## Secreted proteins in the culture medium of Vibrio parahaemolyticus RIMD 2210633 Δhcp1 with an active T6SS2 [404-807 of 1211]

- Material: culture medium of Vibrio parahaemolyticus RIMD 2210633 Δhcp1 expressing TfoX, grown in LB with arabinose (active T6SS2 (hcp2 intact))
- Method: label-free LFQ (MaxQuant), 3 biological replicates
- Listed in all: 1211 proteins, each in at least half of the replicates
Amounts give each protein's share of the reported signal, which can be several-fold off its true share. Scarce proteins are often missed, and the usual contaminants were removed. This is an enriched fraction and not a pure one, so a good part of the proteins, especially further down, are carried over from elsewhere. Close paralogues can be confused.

404. VPA0632 – Chalcone isomerase domain-containing protein — 220 ppm
405. VP2262 – TyrA protein — 220 ppm
406. VPA0371 – Lipoprotein — 220 ppm
407. VP2840 – Fumarate reductase flavoprotein subunit — 210 ppm
408. VPA1123 – Putative acyl-CoA thiolase — 210 ppm
409. VP1110 – ATPase — 210 ppm
410. kdsA – 2-dehydro-3-deoxyphosphooctonate aldolase — 210 ppm
411. glgB – 1,4-alpha-glucan branching enzyme GlgB — 210 ppm
412. rpsB – Small ribosomal subunit protein uS2 — 210 ppm
413. aroK – Shikimate kinase — 210 ppm
414. VP0151 – Zn_protease domain-containing protein — 210 ppm
415. VP1128 – Adenylosuccinate lyase — 210 ppm
416. rplT – Large ribosomal subunit protein bL20 — 200 ppm
417. VP1656 – Putative translocator protein PopD — 200 ppm
418. asnS – Asparagine--tRNA ligase — 200 ppm
419. VP0516 – Oxidoreductase Tas, aldo/keto reductase family — 200 ppm
420. katG2 – Catalase-peroxidase 2 — 200 ppm
421. rplE – Large ribosomal subunit protein uL5 — 200 ppm
422. VP0845 – Succinate dehydrogenase flavoprotein subunit — 200 ppm
423. VPA1204 – Acetyl-CoA acetyltransferase — 200 ppm
424. nusB – Transcription antitermination protein NusB — 200 ppm
425. clpB – Chaperone protein ClpB — 200 ppm
426. rpsS – Small ribosomal subunit protein uS19 — 200 ppm
427. purM – Phosphoribosylformylglycinamidine cyclo-ligase — 200 ppm
428. cdd – Cytidine deaminase — 190 ppm
429. VPA1502 – Carbonic anhydrase — 190 ppm
430. VP2299 – Nitrogen regulatory protein P-II — 190 ppm
431. VP1744 – Metal-dependent carboxypeptidase — 190 ppm
432. VP1617 – Nucleotide-binding protein VP1617 — 190 ppm
433. nusG – Transcription termination/antitermination protein NusG — 190 ppm
434. VP0481 – Glutamate synthase, small subunit — 190 ppm
435. VP1647 – Citrate synthase — 190 ppm
436. rpsH – Small ribosomal subunit protein uS8 — 190 ppm
437. rplF – Large ribosomal subunit protein uL6 — 190 ppm
438. prs – Ribose-phosphate pyrophosphokinase — 190 ppm
439. ectC – L-ectoine synthase — 190 ppm
440. VPA1648 – Uncharacterized protein — 190 ppm
441. rpsU – Small ribosomal subunit protein bS21 — 180 ppm
442. VP0237 – UTP--glucose-1-phosphate uridylyltransferase — 180 ppm
443. VP2388 – Glycerol-3-phosphate dehydrogenase — 180 ppm
444. aspS – Aspartate--tRNA ligase — 180 ppm
445. ackA2 – Acetate kinase 2 — 180 ppm
446. VP2514 – Carbonic anhydrase — 180 ppm
447. pyrI – Aspartate carbamoyltransferase regulatory chain — 180 ppm
448. iscS – Cysteine desulfurase IscS — 180 ppm
449. VPA0567 – Glyoxalase — 180 ppm
450. VPA0861 – Peptidase_M48 domain-containing protein — 180 ppm
451. trpS – Tryptophan--tRNA ligase — 180 ppm
452. glgC1 – Glucose-1-phosphate adenylyltransferase 1 — 180 ppm
453. VPA1512 – ScrB (Extracellular solute binging protein) — 170 ppm
454. VP0347 – SH3b domain-containing protein — 170 ppm
455. rpe – Ribulose-phosphate 3-epimerase — 170 ppm
456. VP2178 – Nucleoid-associated protein VP2178 — 170 ppm
457. glpK – Glycerol kinase — 170 ppm
458. lolA – Outer-membrane lipoprotein carrier protein — 170 ppm
459. serC – Phosphoserine aminotransferase — 170 ppm
460. VP1564 – Uncharacterized protein — 170 ppm
461. VP0204 – Putative 3-chlorobenzoate-3,4-dioxygenase dyhydrogenase related protein — 170 ppm
462. purD – Phosphoribosylamine--glycine ligase — 170 ppm
463. ssb – Single-stranded DNA-binding protein — 160 ppm
464. VPA0011 – Probable transcriptional regulatory protein VPA0011 — 160 ppm
465. VP0781 – Flagellar basal-body rod protein FlgG — 160 ppm
466. VP3047 – Uncharacterized protein — 160 ppm
467. VP1267 – Putative lipoprotein — 160 ppm
468. VP0172 – Putative binding protein component of ABC transporter — 160 ppm
469. VP0077 – Ferritin — 160 ppm
470. VPA1034 – Cytoplasmic protein — 160 ppm
471. accD1 – Acetyl-coenzyme A carboxylase carboxyl transferase subunit beta 1 — 160 ppm
472. VP0222 – dTDP-glucose 4,6-dehydratase — 160 ppm
473. VP2354 – Putative lipoprotein — 160 ppm
474. infA – Translation initiation factor IF-1 — 160 ppm
475. VP1196 – Putative ABC transporter, periplasmic substrate-binding protein — 150 ppm
476. VPA0708 – Putative acetyltransferase — 150 ppm
477. VP2207 – Putative CG2 omega domain — 150 ppm
478. purE – N5-carboxyaminoimidazole ribonucleotide mutase — 150 ppm
479. VP0406 – GatB/YqeY domain-containing protein — 150 ppm
480. VP2975 – Hydrolase — 150 ppm
481. VP3065 – Putative cyclohexadienyl dehydratase signal peptide protein — 150 ppm
482. def1 – Peptide deformylase 1 — 150 ppm
483. VPA0829 – Iron-containing alcohol dehydrogenase — 150 ppm
484. VP0076 – Universal stress protein — 140 ppm
485. VPA0949 – Putative NADH oxidase — 140 ppm
486. prfA – Peptide chain release factor 1 — 140 ppm
487. VPA0215 – ABM domain-containing protein — 140 ppm
488. VPA0872 – Arylesterase — 140 ppm
489. VP0920 – DNA-binding protein HU-beta — 140 ppm
490. VPA1072 – ASP external chaperone domain-containing protein — 140 ppm
491. VPA0574 – Putative methyltransferase — 140 ppm
492. rpsO – Small ribosomal subunit protein uS15 — 140 ppm
493. lptD – LPS-assembly protein LptD — 140 ppm
494. VP0240 – Putative 5-carboxymethyl-2-hydroxymuconate delta isomerase — 140 ppm
495. VPA0466 – Universal stress protein — 140 ppm
496. deoD1 – Purine nucleoside phosphorylase DeoD-type 1 — 140 ppm
497. bamA – Outer membrane protein assembly factor BamA — 140 ppm
498. VP0585 – Putative acetoin utilization protein AcuB — 130 ppm
499. carA – Carbamoyl phosphate synthase small chain — 130 ppm
500. VPA1726 – Bifunctional protein PutA — 130 ppm
501. VP2841 – Fumarate reductase iron-sulfur subunit — 130 ppm
502. zwf – Glucose-6-phosphate 1-dehydrogenase — 130 ppm
503. VPA1619 – 4-alpha-glucanotransferase — 130 ppm
504. leuB – 3-isopropylmalate dehydrogenase — 130 ppm
505. VP0552 – Soluble lytic murein transglycosylase — 130 ppm
506. argC – N-acetyl-gamma-glutamyl-phosphate reductase — 130 ppm
507. VP0629 – Homocysteine synthase — 130 ppm
508. VP0473 – Putative membrane protein — 130 ppm
509. VPA1657 – Ferric siderophore receptor homolog — 130 ppm
510. VP2016 – Cytochrome c domain-containing protein — 130 ppm
511. VP0234 – Pilin glycosylation protein — 130 ppm
512. VP2576 – Sigma-E factor regulatory protein RseB — 130 ppm
513. VP0512 – Peptide chain release factor 2 — 130 ppm
514. nagK – N-acetyl-D-glucosamine kinase — 130 ppm
515. rpmE – Large ribosomal subunit protein bL31 — 130 ppm
516. VP0496 – Threonine synthase — 130 ppm
517. VPA1147 – Putative phenylacetate-CoA ligase — 130 ppm
518. lptA – Lipopolysaccharide export system protein LptA — 120 ppm
519. VPA0928 – DUF3069 domain-containing protein — 120 ppm
520. VP0634 – Hydrolase — 120 ppm
521. VPA0860 – Long-chain fatty acid transport protein — 120 ppm
522. upp – Uracil phosphoribosyltransferase — 120 ppm
523. VP0948 – D-Tyr-tRNAtyr deacylase — 120 ppm
524. gshA – Glutamate--cysteine ligase — 120 ppm
525. VP1173 – Phage shock protein A — 120 ppm
526. VP2540 – Protease, insulinase family — 120 ppm
527. VPA0575 – Acetyl-CoA synthase — 120 ppm
528. fabH1 – Beta-ketoacyl-[acyl-carrier-protein] synthase III 1 — 120 ppm
529. VP1883 – 6-carboxy-5,6,7,8-tetrahydropterin synthase — 120 ppm
530. rplP – Large ribosomal subunit protein uL16 — 120 ppm
531. VP1847 – LprI domain-containing protein — 120 ppm
532. rsmH – Ribosomal RNA small subunit methyltransferase H — 120 ppm
533. VPA0420 – LuxT — 120 ppm
534. VP2231 – Chemotaxis protein CheY — 120 ppm
535. VPA1118 – 3-hydroxyisobutyrate dehydrogenase — 120 ppm
536. VPA1572 – HSDR_N_2 domain-containing protein — 110 ppm
537. VP0501 – Hemerythrin domain-containing protein — 110 ppm
538. VPA0111 – Transmembrane protein — 110 ppm
539. VP1104 – Leucine-responsive regulatory protein — 110 ppm
540. mukB – Chromosome partition protein MukB — 110 ppm
541. VP0601 – 2Fe-2S ferredoxin — 110 ppm
542. VPA0527 – Outer membrane protein N, non-specific porin — 110 ppm
543. VP2881 – Biotin carboxylase — 110 ppm
544. folD – Bifunctional protein FolD — 110 ppm
545. VP2167 – ABM domain-containing protein — 110 ppm
546. rraA – Regulator of ribonuclease activity A — 110 ppm
547. ftsZ – Cell division protein FtsZ — 110 ppm
548. gshB – Glutathione synthetase — 110 ppm
549. rpsR – Small ribosomal subunit protein bS18 — 110 ppm
550. VP2054 – 3-oxoacyl-[acyl-carrier-protein] reductase — 110 ppm
551. VP0489 – Aerobic respiration control protein FexA — 110 ppm
552. fabZ – 3-hydroxyacyl-[acyl-carrier-protein] dehydratase FabZ — 110 ppm
553. murA – UDP-N-acetylglucosamine 1-carboxyvinyltransferase — 110 ppm
554. pgl – 6-phosphogluconolactonase — 110 ppm
555. VP2095 – Molybdenum cofactor biosynthesis protein B — 110 ppm
556. VP2746 – Fimbrial assembly protein — 110 ppm
557. VP2033 – Oxidoreductase, short-chain dehydrogenase/reductase family — 110 ppm
558. gyrA – DNA gyrase subunit A — 110 ppm
559. hisG – ATP phosphoribosyltransferase — 110 ppm
560. VP0236 – UDP-glucose 6-dehydrogenase — 110 ppm
561. VP0907 – PKD domain-containing protein — 100 ppm
562. cobB – NAD-dependent protein deacylase — 100 ppm
563. VP1082 – Uncharacterized protein — 100 ppm
564. rplQ – Large ribosomal subunit protein bL17 — 100 ppm
565. VP1325 – Uncharacterized protein — 100 ppm
566. VP2627 – Probable Fe(2+)-trafficking protein — 100 ppm
567. VPA0475 – Uncharacterized protein — 100 ppm
568. VPA1117 – Putative short-chain dehydrogenase — 100 ppm
569. VPA0169 – Agmatinase — 100 ppm
570. gloA – Probable lactoylglutathione lyase — 100 ppm
571. VPA1643 – Putative maltose operon periplasmic protein — 100 ppm
572. pdxH – Pyridoxine/pyridoxamine 5'-phosphate oxidase — 100 ppm
573. VPA0936 – Amino acid biosynthesis aminotransferase — 100 ppm
574. VPA0227 – Alkaline serine protease — 99 ppm
575. ilvE – Branched-chain-amino-acid aminotransferase — 99 ppm
576. VPA0284 – Phage shock protein E — 99 ppm
577. nfuA – Fe/S biogenesis protein NfuA — 98 ppm
578. VP0876 – Putative lytic murein transglycosylase — 98 ppm
579. VP2052 – 3-oxoacyl-[acyl-carrier-protein] synthase 2 — 98 ppm
580. VP0950 – Lipoprotein-related protein — 97 ppm
581. VP0223 – Glucose-1-phosphate thymidylyltransferase — 97 ppm
582. VP2857 – Putative periplasmic protein CpxP — 97 ppm
583. metG – Methionine--tRNA ligase — 97 ppm
584. hemF – Oxygen-dependent coproporphyrinogen-III oxidase — 97 ppm
585. VP0730 – Putative hemolysin — 97 ppm
586. sthA – Soluble pyridine nucleotide transhydrogenase — 97 ppm
587. VP1914 – Glyoxylase II family protein — 95 ppm
588. nadE – NH(3)-dependent NAD(+) synthetase — 95 ppm
589. VP2593 – 2-oxoglutarate reductase — 94 ppm
590. VP1991 – 5-methyltetrahydropteroyltriglutamate-homocysteine methyltransferase — 93 ppm
591. VPA0934 – Outer membrane protein beta-barrel domain-containing protein — 93 ppm
592. VP0757 – Copper amine oxidase — 92 ppm
593. VPA1397 – Acyl-CoA thioester hydrolase-related protein — 91 ppm
594. hemE – Uroporphyrinogen decarboxylase — 91 ppm
595. VP2583 – tRNA-modifying protein YgfZ — 91 ppm
596. VP2352 – Cell division protein BolA — 90 ppm
597. alaS – Alanine--tRNA ligase — 90 ppm
598. betB – Betaine aldehyde dehydrogenase — 89 ppm
599. glmU – Bifunctional protein GlmU — 89 ppm
600. VPA0128 – Trimethylamine-N-oxide reductase — 89 ppm
601. proS – Proline--tRNA ligase — 89 ppm
602. VPA1071 – Putative extracellular serine protease — 88 ppm
603. VP0051 – SPOR domain-containing protein — 87 ppm
604. hslU – ATP-dependent protease ATPase subunit HslU — 87 ppm
605. VPA1223 – UPF0502 protein VPA1223 — 86 ppm
606. VP2324 – DUF3549 domain-containing protein — 86 ppm
607. rplV – Large ribosomal subunit protein uL22 — 86 ppm
608. torA – Trimethylamine-N-oxide reductase — 85 ppm
609. VP2850 – PhaC PHA synthase — 85 ppm
610. cysI – Sulfite reductase [NADPH] hemoprotein beta-component — 85 ppm
611. mtnN – 5'-methylthioadenosine/S-adenosylhomocysteine nucleosidase — 84 ppm
612. rpoD – RNA polymerase sigma factor RpoD — 84 ppm
613. VPA0988 – Regulator of nucleoside diphosphate kinase — 83 ppm
614. rlpA – Endolytic peptidoglycan transglycosylase RlpA — 82 ppm
615. VP2083 – Phosphate acetyltransferase — 82 ppm
616. VP0504 – UPF0246 protein VP0504 — 82 ppm
617. VP0847 – Oxoglutarate dehydrogenase (succinyl-transferring) — 82 ppm
618. bamB – Outer membrane protein assembly factor BamB — 81 ppm
619. glyS – Glycine--tRNA ligase beta subunit — 80 ppm
620. orn – Oligoribonuclease — 80 ppm
621. sdhE – FAD assembly factor SdhE — 79 ppm
622. infB – Translation initiation factor IF-2 — 79 ppm
623. VPA0180 – Phospho-beta-glucosidase B — 79 ppm
624. btuF – Vitamin B12-binding protein — 79 ppm
625. VP2616 – Pyridoxal phosphate homeostasis protein — 78 ppm
626. glyQ – Glycine--tRNA ligase alpha subunit — 78 ppm
627. bioB – Biotin synthase — 78 ppm
628. VP0780 – Flagellar basal body protein — 78 ppm
629. menB – 1,4-dihydroxy-2-naphthoyl-CoA synthase — 78 ppm
630. VP2042 – OMP_b-brl domain-containing protein — 78 ppm
631. VP2275 – Thioredoxin peroxidase — 78 ppm
632. polA – DNA polymerase I — 77 ppm
633. purH – Bifunctional purine biosynthesis protein PurH — 77 ppm
634. speA – Biosynthetic arginine decarboxylase — 77 ppm
635. VP1272 – DUF3581 domain-containing protein — 77 ppm
636. trpA – Tryptophan synthase alpha chain — 76 ppm
637. ilvD – Dihydroxy-acid dehydratase — 76 ppm
638. VPA0917 – Conjugal transfer protein TraF — 76 ppm
639. pdxA – 4-hydroxythreonine-4-phosphate dehydrogenase — 76 ppm
640. VPA1639 – Putative secreted ribonuclease — 76 ppm
641. VP0350 – Transcriptional regulator, LysR family — 75 ppm
642. pyrD – Dihydroorotate dehydrogenase (quinone) — 75 ppm
643. VP1308 – Putative oligopeptidase — 74 ppm
644. VP2472 – Putative multidrug resistance protein — 74 ppm
645. VPA1152 – Putative long-chain-fatty-acid-CoA ligase — 74 ppm
646. pheS – Phenylalanine--tRNA ligase alpha subunit — 73 ppm
647. VP1532 – DUF2987 domain-containing protein — 73 ppm
648. VPA1073 – Putative alkaline phosphatase — 73 ppm
649. VPA1725 – 1-pyrroline-5-carboxylate dehydrogenase — 72 ppm
650. VP0853 – High-affinity zinc uptake system protein ZnuA — 71 ppm
651. VPA0040 – Macrodomain Ori protein — 71 ppm
652. VP2848 – Broad specificity amino-acid racemase — 71 ppm
653. VP0441 – Ubiquinol-cytochrome c reductase iron-sulfur subunit — 70 ppm
654. VP1019 – Putative outer membrane protein — 70 ppm
655. lptE – LPS-assembly lipoprotein LptE — 69 ppm
656. VP0420 – Adenylate cyclase — 69 ppm
657. pyrE – Orotate phosphoribosyltransferase — 69 ppm
658. VPA1591 – Oxygen-insensitive NAD(P)H nitroreductase — 68 ppm
659. proQ – RNA chaperone ProQ — 68 ppm
660. pyrG – CTP synthase — 68 ppm
661. VPA0858 – PhnA protein — 68 ppm
662. VP2609 – Extracellular deoxyribonuclease — 67 ppm
663. VP0018 – 16 kDa heat shock protein A — 67 ppm
664. VPA0257 – Hemolysin — 67 ppm
665. VPA1650 – Putative zinc protease, insulinase family — 66 ppm
666. erpA – Iron-sulfur cluster insertion protein ErpA — 66 ppm
667. secA – Protein translocase subunit SecA — 65 ppm
668. VPA0565 – Putative glucose dehydrogenase-B — 65 ppm
669. add – Adenosine deaminase — 65 ppm
670. hslO – 33 kDa chaperonin — 65 ppm
671. hslV – ATP-dependent protease subunit HslV — 65 ppm
672. VPA1350 – Uncharacterized protein — 64 ppm
673. VP2150 – Putative NAD(P)H nitroreductase — 64 ppm
674. rpsC – Small ribosomal subunit protein uS3 — 64 ppm
675. VP2917 – Uncharacterized protein — 63 ppm
676. VP2282 – DUF2066 domain-containing protein — 63 ppm
677. VP0846 – Succinate dehydrogenase iron-sulfur subunit — 63 ppm
678. VPA1035 – Type VI secretion system contractile sheath small subunit — 63 ppm
679. VPA0230 – Putative sugar phosphotransferase component II B — 62 ppm
680. VP2692 – DUF6701 domain-containing protein — 62 ppm
681. VP0162 – Uncharacterized protein — 61 ppm
682. VP2676 – PmbA protein — 61 ppm
683. nqrA – Na(+)-translocating NADH-quinone reductase subunit A — 61 ppm
684. rne – Ribonuclease E — 61 ppm
685. VP2279 – Arsenate reductase — 61 ppm
686. atpC – ATP synthase epsilon chain — 60 ppm
687. rpmD – Large ribosomal subunit protein uL30 — 60 ppm
688. purU – Formyltetrahydrofolate deformylase — 60 ppm
689. prpB – 2-methylisocitrate lyase — 60 ppm
690. VP2778 – Peptidyl-prolyl cis-trans isomerase — 59 ppm
691. VP0772 – Flagella basal body P-ring formation protein FlgA — 59 ppm
692. VPA1121 – Putative acyl-CoA dehydrogenase — 58 ppm
693. VP2743 – DamX-related protein — 58 ppm
694. rplO – Large ribosomal subunit protein uL15 — 58 ppm
695. flaF – Polar flagellin F — 58 ppm
696. VPA1611 – Putative carboxypeptidase G2 — 58 ppm
697. VP0956 – FAD-dependent protein C-terminal domain-containing protein — 57 ppm
698. VP2544 – Oxaloacetate decarboxylase, alpha subunit — 57 ppm
699. VPA1680 – Putative exported protein — 57 ppm
700. seqA – Negative modulator of initiation of replication — 56 ppm
701. truB – tRNA pseudouridine synthase B — 56 ppm
702. VPA0076 – Putative regulator — 56 ppm
703. gloB – Hydroxyacylglutathione hydrolase — 56 ppm
704. pyrF – Orotidine 5'-phosphate decarboxylase — 56 ppm
705. VP0806 – Thioredoxin domain-containing protein — 56 ppm
706. mgsA – Methylglyoxal synthase — 56 ppm
707. VP0974 – Peptidoglycan-binding protein CsiV — 55 ppm
708. tyrS2 – Tyrosine--tRNA ligase 2 — 55 ppm
709. VP1952 – Hcalcium-binding protein — 55 ppm
710. VPA1559 – bPH_1 domain-containing protein — 55 ppm, detected in 2 of 3
711. VPA0036 – Glycerol kinase — 55 ppm
712. lipA – Lipoyl synthase — 55 ppm
713. VP0492 – Putative 4-hydroxy-4-methyl-2-oxoglutarate aldolase — 55 ppm
714. VPA1200 – Periplasmic nitrate reductase, electron transfer subunit — 55 ppm
715. VPA1642 – Putative CymC protein — 54 ppm
716. hisD – Histidinol dehydrogenase — 54 ppm
717. VP2724 – OMP_b-brl domain-containing protein — 53 ppm
718. VP1915 – Putative exported protein — 53 ppm
719. rnr – Ribonuclease R — 53 ppm
720. VP2538 – Transglycosylase SLT domain-containing protein — 52 ppm
721. VPA1119 – Putative enoyl-CoA hydratase/isomerase — 52 ppm, detected in 2 of 3
722. VP0719 – Serine-type D-Ala-D-Ala carboxypeptidase — 52 ppm
723. VP2639 – Putative short-chain dehydrogenase — 51 ppm
724. VP1939 – Glycine cleavage system transcriptional repressor — 51 ppm
725. VP0353 – Acetolactate synthase — 51 ppm
726. proA – Gamma-glutamyl phosphate reductase — 50 ppm
727. VP1646 – Aconitate hydratase — 50 ppm
728. cmk – Cytidylate kinase — 50 ppm
729. VP1659 – Type III secretion cytoplasmic LcrG inhibitor — 50 ppm
730. VP2730 – CheX domain-containing protein — 50 ppm
731. ectB – Diaminobutyrate--2-oxoglutarate transaminase — 50 ppm
732. VP2431 – O-phosphoserine phosphohydrolase — 50 ppm
733. VPA0419 – Uncharacterized protein — 49 ppm
734. VPA1009 – AAA domain-containing protein — 49 ppm
735. fmt – Methionyl-tRNA formyltransferase — 49 ppm
736. araG – Arabinose import ATP-binding protein AraG — 49 ppm
737. VP0704 – Lipoprotein — 49 ppm
738. leuA – 2-isopropylmalate synthase — 48 ppm
739. VP0167 – TonB system biopolymer transport component — 48 ppm
740. VP2191 – AAA family ATPase — 48 ppm
741. rpsL – Small ribosomal subunit protein uS12 — 47 ppm
742. VP2711 – UTP--glucose-1-phosphate uridylyltransferase — 47 ppm
743. VP0776 – Flagellar basal-body rod protein FlgC — 47 ppm
744. thrS – Threonine--tRNA ligase — 47 ppm
745. pdhA – Pyruvate dehydrogenase E1 component subunit alpha — 47 ppm
746. VP0219 – OMP_b-brl domain-containing protein — 47 ppm
747. VP2117 – Glutaredoxin — 47 ppm
748. rpoZ – DNA-directed RNA polymerase subunit omega — 47 ppm
749. VPA1487 – Putative acetyltransferase — 47 ppm
750. dapD – 2,3,4,5-tetrahydropyridine-2,6-dicarboxylate N-succinyltransferase — 47 ppm
751. VP0969 – UPF0227 protein VP0969 — 47 ppm
752. VP0053 – Acid phosphatase — 46 ppm
753. VP0411 – 7,8-dihydroneopterin aldolase — 46 ppm
754. ppnP – Pyrimidine/purine nucleoside phosphorylase — 45 ppm
755. zapB – Cell division protein ZapB — 45 ppm
756. rplW – Large ribosomal subunit protein uL23 — 45 ppm
757. VP0749 – Cys-tRNA(Pro)/Cys-tRNA(Cys) deacylase — 45 ppm
758. VP2515 – Hypoxanthine phosphoribosyltransferase — 45 ppm
759. VPA0145 – YkuD domain-containing protein — 45 ppm
760. rpsK – Small ribosomal subunit protein uS11 — 44 ppm
761. VP1352 – Putative glutathione S-transferase — 44 ppm
762. proC – Pyrroline-5-carboxylate reductase — 44 ppm
763. lon – Lon protease — 44 ppm
764. nagZ – Beta-hexosaminidase — 43 ppm
765. VPA0699 – Uncharacterized protein — 43 ppm
766. rph – Ribonuclease PH — 43 ppm
767. VPA0922 – NAD(P) transhydrogenase subunit alpha — 43 ppm
768. VPA1616 – Alpha-amylase — 43 ppm
769. VP0816 – Phosphoesterase — 43 ppm
770. rpmB – Large ribosomal subunit protein bL28 — 43 ppm
771. VPA0026 – Metallopeptidase DUF4344 — 42 ppm
772. deoA – Thymidine phosphorylase — 42 ppm
773. VP0153 – Putative exported protein — 42 ppm
774. VPA0304 – VOC domain-containing protein — 42 ppm
775. VP0154 – Transcriptional regulator OmpR — 42 ppm
776. VP0966 – YcfL protein: an outer membrane lipoprotein that is part of a salvage cluster — 41 ppm
777. rpsQ – Small ribosomal subunit protein uS17 — 41 ppm
778. aroE – Shikimate dehydrogenase (NADP(+)) — 41 ppm
779. VPA1615 – Putative outer membrane protein — 41 ppm
780. VP0215 – Putative OtnG protein — 41 ppm
781. VP0993 – Exonuclease — 41 ppm
782. VPA0080 – Putative sugar-phosphate isomerase — 40 ppm
783. VP0012 – Beta sliding clamp — 40 ppm
784. VPA1679 – Glutathione peroxidase — 40 ppm
785. ispH – 4-hydroxy-3-methylbut-2-enyl diphosphate reductase — 40 ppm
786. VP0841 – GTP cyclohydrolase 1 type 2 homolog — 40 ppm
787. gyrB – DNA gyrase subunit B — 39 ppm
788. VP2977 – Lipoprotein — 39 ppm
789. VP3051 – DUF1040 family protein — 39 ppm
790. rpmC – Large ribosomal subunit protein uL29 — 39 ppm
791. VP1552 – Bacteriophage f237 ORF2 — 39 ppm, detected in 2 of 3
792. VP1101 – Cys regulon transcriptional activator — 39 ppm
793. VP2659 – BolA/YrbA family protein — 39 ppm
794. VP1376 – Putative chemotaxis protein CheY — 38 ppm
795. VP1283 – UPF0145 protein VP1283 — 38 ppm
796. VPA1714 – Amidinotransferase — 38 ppm
797. VPA1419 – Putative 3-hydroxyisobutyrate dehydrogenase — 38 ppm
798. VP1513 – Putative formate dehydrogenase large subunit — 37 ppm
799. VP1953 – Putative translation factor — 37 ppm
800. VP2274 – Glycine cleavage system transcriptional repressor — 37 ppm
801. cpdA – 3,5-cyclic adenosine monophosphate phosphodiesterase CpdA — 37 ppm
802. VP1657 – Putative translocator protein PopB — 36 ppm
803. VPA1655 – Putative FecB — 36 ppm
804. udk – Uridine kinase — 36 ppm
805. VPA1601 – NADPH-flavin oxidoreductase — 36 ppm
806. VP1008 – Putative outer membrane porin protein locus of qsr prophage — 36 ppm
807. rplR – Large ribosomal subunit protein uL18 — 36 ppm